# Translation initiation factor IF-3, mitochondrial (Mtif3) in Rattus norvegicus

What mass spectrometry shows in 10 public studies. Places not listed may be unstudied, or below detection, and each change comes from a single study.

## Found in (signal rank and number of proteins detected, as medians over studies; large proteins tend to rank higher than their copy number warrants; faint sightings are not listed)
- heart	no. 3100 of 6500 (2 studies, 2900 to 3300)
- kidney tubules	no. 3100 of 5900 (1 study)
- R28 cells	no. 2700 of 4200 (1 study)
- cardiomyocytes	no. 2700 of 4000 (1 study)
- liver	no. 3600 of 5900 (2 studies, 3200 to 3900)
- INS-1 cells	no. 3500 of 5000 (1 study)
- glomerulus	no. 3900 of 6200 (1 study)
- kidney	no. 4400 of 7600 (2 studies, 4300 to 4400)
- INS-1E cells	no. 5800 of 10000 (1 study)

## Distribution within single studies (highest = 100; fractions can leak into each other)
- fractions of INS-1E cells: membranes 100, whole 38, nucleus 18

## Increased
- 7-day myotubes vs undifferentiated myoblasts, in membrane-enriched fraction of rat L6 myoblast cell line differentiated into myotubes: 2x (n=3)

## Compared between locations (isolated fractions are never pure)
- membrane fraction vs total lysate, in Rattus norvegicus INS-1E cells: 2.1x higher (n=3)